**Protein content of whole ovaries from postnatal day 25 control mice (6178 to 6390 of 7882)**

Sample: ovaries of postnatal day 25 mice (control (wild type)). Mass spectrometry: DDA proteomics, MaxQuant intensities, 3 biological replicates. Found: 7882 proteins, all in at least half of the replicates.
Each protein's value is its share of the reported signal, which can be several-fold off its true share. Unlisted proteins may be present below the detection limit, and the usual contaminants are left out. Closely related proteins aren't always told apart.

| rank | gene name | protein name | share (ppm) | seen in |
| --- | --- | --- | --- | --- |
| 6178 | Trim27 | Zinc finger protein RFP | 12 | 3/3 |
| 6179 | Serinc1 | Serine incorporator 1 | 12 | 3/3 |
| 6180 | Tmub1 | Transmembrane and ubiquitin-like domain-containing protein 1 | 12 | 3/3 |
| 6181 | Gdpgp1 | GDP-D-glucose phosphorylase 1 | 12 | 3/3 |
| 6182 | Senp1 | Sentrin-specific protease 1 | 12 | 3/3 |
| 6183 | Ifrd2 | Interferon-related developmental regulator 2 | 12 | 3/3 |
| 6184 | Mrps21 | Small ribosomal subunit protein bS21m | 12 | 3/3 |
| 6185 | Was | Actin nucleation-promoting factor WAS | 12 | 3/3 |
| 6186 | Fam151b | Protein FAM151B | 12 | 3/3 |
| 6187 | Traf3ip2 | E3 ubiquitin ligase TRAF3IP2 | 12 | 3/3 |
| 6188 | Nr2c1 | Nuclear receptor subfamily 2 group C member 1 | 12 | 3/3 |
| 6189 | Mthfsd | Methenyltetrahydrofolate synthase domain-containing protein | 12 | 3/3 |
| 6190 | Rasa2 | Ras GTPase-activating protein 2 | 12 | 3/3 |
| 6191 | Map6 | Microtubule-associated protein 6 | 12 | 3/3 |
| 6192 | Eapp | E2F-associated phosphoprotein | 12 | 3/3 |
| 6193 | Wipf3 | WAS/WASL-interacting protein family member 3 | 12 | 3/3 |
| 6194 | Gna12 | Guanine nucleotide-binding protein subunit alpha-12 | 12 | 3/3 |
| 6195 | Emsy | BRCA2-interacting transcriptional repressor EMSY | 12 | 3/3 |
| 6196 | Pex16 | Peroxisomal membrane protein PEX16 | 12 | 3/3 |
| 6197 | Ikbkb | Inhibitor of nuclear factor kappa-B kinase subunit beta | 12 | 3/3 |
| 6198 | Kdm5b | Lysine-specific demethylase 5B | 12 | 3/3 |
| 6199 | Stambpl1 | AMSH-like protease | 12 | 3/3 |
| 6200 | Cpa3 | Mast cell carboxypeptidase A | 12 | 3/3 |
| 6201 | Alg13 | UDP-N-acetylglucosamine transferase subunit ALG13 | 12 | 3/3 |
| 6202 | B4galt7 | Beta-1,4-galactosyltransferase 7 | 12 | 3/3 |
| 6203 | Hmces | Abasic site processing protein HMCES | 12 | 3/3 |
| 6204 | Wdtc1 | WD and tetratricopeptide repeats protein 1 | 12 | 3/3 |
| 6205 | D2hgdh | D-2-hydroxyglutarate dehydrogenase, mitochondrial | 12 | 3/3 |
| 6206 | Chek2 | Serine/threonine-protein kinase Chk2 | 12 | 3/3 |
| 6207 | Sec61a2 | Protein transport protein Sec61 subunit alpha isoform 2 | 12 | 3/3 |
| 6208 | Cnp | 2',3'-cyclic-nucleotide 3'-phosphodiesterase | 12 | 3/3 |
| 6209 | Kdm5a | Lysine-specific demethylase 5A | 12 | 3/3 |
| 6210 | Mrpl32 | Large ribosomal subunit protein bL32m | 12 | 3/3 |
| 6211 | Maea | E3 ubiquitin-protein transferase MAEA | 12 | 3/3 |
| 6212 | Ttc33 | Tetratricopeptide repeat protein 33 | 12 | 3/3 |
| 6213 | Emilin3 | EMILIN-3 | 12 | 3/3 |
| 6214 | Rad18 | E3 ubiquitin-protein ligase RAD18 | 12 | 3/3 |
| 6215 | Kif22 | Kinesin-like protein KIF22 | 12 | 3/3 |
| 6216 | Kctd10 | BTB/POZ domain-containing adapter for CUL3-mediated RhoA degradation protein 3 | 12 | 3/3 |
| 6217 | S100a9 | Protein S100-A9 | 12 | 3/3 |
| 6218 | Pgap1 | GPI inositol-deacylase | 12 | 3/3 |
| 6219 | Brpf3 | Bromodomain and PHD finger-containing protein 3 | 12 | 3/3 |
| 6220 | Mis12 | Protein MIS12 homolog | 12 | 3/3 |
| 6221 | Sirt3 | NAD-dependent protein deacetylase sirtuin-3 | 12 | 3/3 |
| 6222 | B4gat1 | Beta-1,4-glucuronyltransferase 1 | 12 | 3/3 |
| 6223 | Ltn1 | E3 ubiquitin-protein ligase listerin | 12 | 3/3 |
| 6224 | Resf1 | Retroelement silencing factor 1 | 12 | 3/3 |
| 6225 | Mtmr6 | Phosphatidylinositol-3,5-bisphosphate 3-phosphatase MTMR6 | 12 | 3/3 |
| 6226 | Usp16 | Ubiquitin carboxyl-terminal hydrolase 16 | 12 | 3/3 |
| 6227 | Gorab | RAB6-interacting golgin | 12 | 3/3 |
| 6228 | Fsd1 | Fibronectin type III and SPRY domain-containing protein 1 | 12 | 3/3 |
| 6229 | Dach1 | Dachshund homolog 1 | 12 | 3/3 |
| 6230 | Wdfy2 | WD repeat and FYVE domain-containing protein 2 | 12 | 3/3 |
| 6231 | Polr3d | DNA-directed RNA polymerase III subunit RPC4 | 12 | 3/3 |
| 6232 | Mad2l1bp | MAD2L1-binding protein | 12 | 2/3 |
| 6233 | Ngp | Neutrophilic granule protein | 12 | 3/3 |
| 6234 | Polr3gl | DNA-directed RNA polymerase III subunit RPC7-like | 12 | 3/3 |
| 6235 | Kbtbd8 | Kelch repeat and BTB domain-containing protein 8 | 12 | 3/3 |
| 6236 | Sphk2 | Sphingosine kinase 2 | 12 | 3/3 |
| 6237 | Asb6 | Ankyrin repeat and SOCS box protein 6 | 12 | 3/3 |
| 6238 | Cep68 | Centrosomal protein of 68 kDa | 12 | 3/3 |
| 6239 | Amotl1 | Angiomotin-like protein 1 | 12 | 3/3 |
| 6240 | Acacb | Acetyl-CoA carboxylase 2 | 12 | 3/3 |
| 6241 | Tsen2 | tRNA-splicing endonuclease subunit Sen2 | 12 | 3/3 |
| 6242 | Trim12a | Tripartite motif-containing protein 12A | 12 | 3/3 |
| 6243 | Fam193b | Protein FAM193B | 12 | 3/3 |
| 6244 | Ago3 | Protein argonaute-3 | 12 | 3/3 |
| 6245 | Plvap | Plasmalemma vesicle-associated protein | 12 | 3/3 |
| 6246 | Tcf20 | Transcription factor 20 | 12 | 3/3 |
| 6247 | Bcl9 | B-cell CLL/lymphoma 9 protein | 12 | 3/3 |
| 6248 | Cactin | Splicing factor Cactin | 12 | 3/3 |
| 6249 | Tyw1 | S-adenosyl-L-methionine-dependent tRNA 4-demethylwyosine synthase TYW1 | 12 | 3/3 |
| 6250 | Rps6kb1 | Ribosomal protein S6 kinase beta-1 | 12 | 2/3 |
| 6251 | Ints6 | Integrator complex subunit 6 | 12 | 3/3 |
| 6252 | Tmem164 | Transmembrane protein 164 | 12 | 3/3 |
| 6253 | Vash1 | Tubulinyl-Tyr carboxypeptidase 1 | 12 | 3/3 |
| 6254 | Lrch4 | Leucine-rich repeat and calponin homology domain-containing protein 4 | 12 | 3/3 |
| 6255 | Sirt4 | NAD-dependent protein lipoamidase sirtuin-4, mitochondrial | 12 | 3/3 |
| 6256 | Arhgef5 | Rho guanine nucleotide exchange factor 5 | 12 | 3/3 |
| 6257 | Shq1 | Protein SHQ1 homolog | 12 | 3/3 |
| 6258 | Greb1l | GREB1-like protein | 12 | 3/3 |
| 6259 | Wdr76 | WD repeat-containing protein 76 | 12 | 3/3 |
| 6260 | Lix1l | LIX1-like protein | 12 | 3/3 |
| 6261 | Dpp4 | Dipeptidyl peptidase 4 | 12 | 3/3 |
| 6262 | Ptpn21 | Tyrosine-protein phosphatase non-receptor type 21 | 12 | 3/3 |
| 6263 | Ppp1r35 | Protein phosphatase 1 regulatory subunit 35 | 12 | 3/3 |
| 6264 | Tmem9b | Transmembrane protein 9B | 12 | 3/3 |
| 6265 | Alg6 | Dolichyl pyrophosphate Man9GlcNAc2 alpha-1,3-glucosyltransferase | 12 | 3/3 |
| 6266 | Cln8 | Protein CLN8 | 12 | 3/3 |
| 6267 | Smc5 | Structural maintenance of chromosomes protein 5 | 12 | 3/3 |
| 6268 | Tecpr1 | Tectonin beta-propeller repeat-containing protein 1 | 12 | 3/3 |
| 6269 | Pbx2 | Pre-B-cell leukemia transcription factor 2 | 12 | 3/3 |
| 6270 | Wdr35 | WD repeat-containing protein 35 | 12 | 3/3 |
| 6271 | Rab32 | Ras-related protein Rab-32 | 12 | 3/3 |
| 6272 | Nsrp1 | Nuclear speckle splicing regulatory protein 1 | 12 | 3/3 |
| 6273 | Pacsin3 | Protein kinase C and casein kinase II substrate protein 3 | 12 | 3/3 |
| 6274 | Itpk1 | Inositol-tetrakisphosphate 1-kinase | 12 | 3/3 |
| 6275 | Nab1 | NGFI-A-binding protein 1 | 12 | 3/3 |
| 6276 | Kansl1 | KAT8 regulatory NSL complex subunit 1 | 12 | 3/3 |
| 6277 | Lrrc58 | Leucine-rich repeat-containing protein 58 | 12 | 3/3 |
| 6278 | Clasrp | CLK4-associating serine/arginine rich protein | 12 | 3/3 |
| 6279 | Tmem186 | Transmembrane protein 186 | 12 | 3/3 |
| 6280 | Ptprs | Receptor-type tyrosine-protein phosphatase S | 12 | 3/3 |
| 6281 | Pop5 | Ribonuclease P/MRP protein subunit POP5 | 12 | 3/3 |
| 6282 | Edem2 | ER degradation-enhancing alpha-mannosidase-like protein 2 | 12 | 3/3 |
| 6283 | Pcdhb14 | Protocadherin beta-14 | 12 | 3/3 |
| 6284 | Ddx10 | Probable ATP-dependent RNA helicase DDX10 | 12 | 3/3 |
| 6285 | Ncoa3 | Nuclear receptor coactivator 3 | 12 | 3/3 |
| 6286 | Ubr1 | E3 ubiquitin-protein ligase UBR1 | 12 | 3/3 |
| 6287 | Chchd7 | Coiled-coil-helix-coiled-coil-helix domain-containing protein 7 | 12 | 3/3 |
| 6288 | H2-Ab1 | H-2 class II histocompatibility antigen, A beta chain | 11 | 3/3 |
| 6289 | Mib2 | E3 ubiquitin-protein ligase MIB2 | 11 | 3/3 |
| 6290 | Zfand2b | AN1-type zinc finger protein 2B | 11 | 3/3 |
| 6291 | Trappc6b | Trafficking protein particle complex subunit 6B | 11 | 3/3 |
| 6292 | Ate1 | Arginyl-tRNA--protein transferase 1 | 11 | 3/3 |
| 6293 | Bbs9 | Protein PTHB1 | 11 | 3/3 |
| 6294 | Nadk | NAD kinase | 11 | 3/3 |
| 6295 | Zc3h12c | Probable ribonuclease ZC3H12C | 11 | 3/3 |
| 6296 | Med22 | Mediator of RNA polymerase II transcription subunit 22 | 11 | 3/3 |
| 6297 | Fitm2 | Acyl-coenzyme A diphosphatase FITM2 | 11 | 3/3 |
| 6298 | Dzip3 | E3 ubiquitin-protein ligase DZIP3 | 11 | 3/3 |
| 6299 | Phf12 | PHD finger protein 12 | 11 | 3/3 |
| 6300 | Vrk3 | Serine/threonine-protein kinase VRK3 | 11 | 3/3 |
| 6301 | Phip | PH-interacting protein | 11 | 3/3 |
| 6302 | Ptgs1 | Prostaglandin G/H synthase 1 | 11 | 3/3 |
| 6303 | Timeless | Protein timeless homolog | 11 | 3/3 |
| 6304 | Fhod1 | FH1/FH2 domain-containing protein 1 | 11 | 3/3 |
| 6305 | Zhx1 | Zinc fingers and homeoboxes protein 1 | 11 | 3/3 |
| 6306 | Pdpk1 | 3-phosphoinositide-dependent protein kinase 1 | 11 | 3/3 |
| 6307 | Rnf123 | E3 ubiquitin-protein ligase RNF123 | 11 | 3/3 |
| 6308 | Igkv12-41 | Immunoglobulin kappa chain variable 12-41 | 11 | 3/3 |
| 6309 | Mrpl42 | Large ribosomal subunit protein mL42 | 11 | 3/3 |
| 6310 | Mrpl33 | Large ribosomal subunit protein bL33m | 11 | 3/3 |
| 6311 | Cyth3 | Cytohesin-3 | 11 | 3/3 |
| 6312 | Cep20 | Centrosomal protein 20 | 11 | 3/3 |
| 6313 | Ankrd44 | Serine/threonine-protein phosphatase 6 regulatory ankyrin repeat subunit B | 11 | 3/3 |
| 6314 | Atp11a | Phospholipid-transporting ATPase IH | 11 | 3/3 |
| 6315 | Pik3c2a | Phosphatidylinositol 4-phosphate 3-kinase C2 domain-containing subunit alpha | 11 | 3/3 |
| 6316 | Smyd2 | N-lysine methyltransferase SMYD2 | 11 | 3/3 |
| 6317 | Pusl1 | tRNA pseudouridine synthase-like 1 | 11 | 3/3 |
| 6318 | Gpbp1 | Vasculin | 11 | 3/3 |
| 6319 | Repin1 | DNA-binding protein REPIN1 | 11 | 3/3 |
| 6320 | Znfx1 | NFX1-type zinc finger-containing protein 1 | 11 | 3/3 |
| 6321 | Dnmbp | Dynamin-binding protein | 11 | 3/3 |
| 6322 | Loxl2 | Lysyl oxidase homolog 2 | 11 | 3/3 |
| 6323 | Cma1 | Chymase | 11 | 3/3 |
| 6324 | Ttf2 | Transcription termination factor 2 | 11 | 3/3 |
| 6325 | Rsl24d1 | Probable ribosome biogenesis protein RLP24 | 11 | 3/3 |
| 6326 | Kmt5c | Histone-lysine N-methyltransferase KMT5C | 11 | 3/3 |
| 6327 | Tefm | Transcription elongation factor, mitochondrial | 11 | 3/3 |
| 6328 | Igsf8 | Immunoglobulin superfamily member 8 | 11 | 3/3 |
| 6329 | Parp4 | Protein mono-ADP-ribosyltransferase PARP4 | 11 | 3/3 |
| 6330 | Bub1b | Mitotic checkpoint serine/threonine-protein kinase BUB1 beta | 11 | 3/3 |
| 6331 | Prss23 | Serine protease 23 | 11 | 3/3 |
| 6332 | Septin1 | Septin-1 | 11 | 2/3 |
| 6333 | Sowahc | Ankyrin repeat domain-containing protein SOWAHC | 11 | 3/3 |
| 6334 | Sync | Syncoilin | 11 | 3/3 |
| 6335 | Rad51c | DNA repair protein RAD51 homolog 3 | 11 | 3/3 |
| 6336 | Slc38a2 | Sodium-coupled neutral amino acid symporter 2 | 11 | 3/3 |
| 6337 | Ap4m1 | AP-4 complex subunit mu-1 | 11 | 3/3 |
| 6338 | Dhtkd1 | 2-oxoadipate dehydrogenase complex component E1 | 11 | 3/3 |
| 6339 | Ddb2 | DNA damage-binding protein 2 | 11 | 3/3 |
| 6340 | Pomk | Protein O-mannose kinase | 11 | 3/3 |
| 6341 | Tmem120a | Transmembrane protein 120A | 11 | 3/3 |
| 6342 | Cep112 | Centrosomal protein of 112 kDa | 11 | 3/3 |
| 6343 | Actr8 | Actin-related protein 8 | 11 | 3/3 |
| 6344 | Itpkc | Inositol-trisphosphate 3-kinase C | 11 | 3/3 |
| 6345 | CO039_MOUSE | Uncharacterized protein C15orf39 homolog | 11 | 3/3 |
| 6346 | Shroom3 | Protein Shroom3 | 11 | 3/3 |
| 6347 | Pak4 | Serine/threonine-protein kinase PAK 4 | 11 | 3/3 |
| 6348 | Smc6 | Structural maintenance of chromosomes protein 6 | 11 | 3/3 |
| 6349 | Crppa | D-ribitol-5-phosphate cytidylyltransferase | 11 | 3/3 |
| 6350 | Micu2 | Calcium uptake protein 2, mitochondrial | 11 | 3/3 |
| 6351 | Adat2 | tRNA-specific adenosine deaminase 2 | 11 | 3/3 |
| 6352 | Armt1 | Damage-control phosphatase ARMT1 | 11 | 3/3 |
| 6353 | Caprin2 | Caprin-2 | 11 | 3/3 |
| 6354 | Psen2 | Presenilin-2 | 11 | 3/3 |
| 6355 | Fyn | Tyrosine-protein kinase Fyn | 11 | 3/3 |
| 6356 | Bicd1 | Protein bicaudal D homolog 1 | 11 | 3/3 |
| 6357 | Tbc1d2b | TBC1 domain family member 2B | 11 | 3/3 |
| 6358 | Paxip1 | PAX-interacting protein 1 | 11 | 3/3 |
| 6359 | Cibar1 | CBY1-interacting BAR domain-containing protein 1 | 11 | 3/3 |
| 6360 | Bcr | Breakpoint cluster region protein | 11 | 3/3 |
| 6361 | Rad51 | DNA repair protein RAD51 homolog 1 | 11 | 3/3 |
| 6362 | HVM57_MOUSE | Ig heavy chain V region 6.96 | 11 | 3/3 |
| 6363 | Entpd5 | Ectonucleoside triphosphate diphosphohydrolase 5 | 11 | 3/3 |
| 6364 | C2cd2 | C2 domain-containing protein 2 | 11 | 3/3 |
| 6365 | Pja2 | E3 ubiquitin-protein ligase Praja-2 | 11 | 3/3 |
| 6366 | Reep4 | Receptor expression-enhancing protein 4 | 11 | 3/3 |
| 6367 | Surf2 | Surfeit locus protein 2 | 11 | 3/3 |
| 6368 | Saraf | Store-operated calcium entry-associated regulatory factor | 11 | 3/3 |
| 6369 | Antxr2 | Anthrax toxin receptor 2 | 11 | 3/3 |
| 6370 | CH033_MOUSE | UPF0488 protein C8orf33 homolog | 11 | 3/3 |
| 6371 | Klf13 | Krueppel-like factor 13 | 11 | 3/3 |
| 6372 | Usp1 | Ubiquitin carboxyl-terminal hydrolase 1 | 11 | 3/3 |
| 6373 | Abhd5 | 1-acylglycerol-3-phosphate O-acyltransferase ABHD5 | 11 | 3/3 |
| 6374 | Gtf2h3 | General transcription factor IIH subunit 3 | 11 | 3/3 |
| 6375 | Cadm4 | Cell adhesion molecule 4 | 11 | 3/3 |
| 6376 | Pi16 | Peptidase inhibitor 16 | 11 | 3/3 |
| 6377 | Pole | DNA polymerase epsilon catalytic subunit A | 11 | 3/3 |
| 6378 | Trappc9 | Trafficking protein particle complex subunit 9 | 11 | 3/3 |
| 6379 | Adam9 | Disintegrin and metalloproteinase domain-containing protein 9 | 11 | 3/3 |
| 6380 | Ank1 | Ankyrin-1 | 11 | 3/3 |
| 6381 | Mcrip2 | MAPK regulated corepressor interacting protein 2 | 11 | 3/3 |
| 6382 | Enpp4 | Bis(5'-adenosyl)-triphosphatase enpp4 | 11 | 3/3 |
| 6383 | Tcn2 | Transcobalamin-2 | 11 | 3/3 |
| 6384 | Zfyve1 | Zinc finger FYVE domain-containing protein 1 | 11 | 3/3 |
| 6385 | Sdhaf2 | Succinate dehydrogenase assembly factor 2, mitochondrial | 11 | 3/3 |
| 6386 | Cpne2 | Copine-2 | 11 | 3/3 |
| 6387 | Mrps14 | Small ribosomal subunit protein uS14m | 11 | 3/3 |
| 6388 | Aph1a | Gamma-secretase subunit APH-1A | 11 | 3/3 |
| 6389 | Chst14 | Carbohydrate sulfotransferase 14 | 11 | 3/3 |
| 6390 | Frmd5 | FERM domain-containing protein 5 | 11 | 3/3 |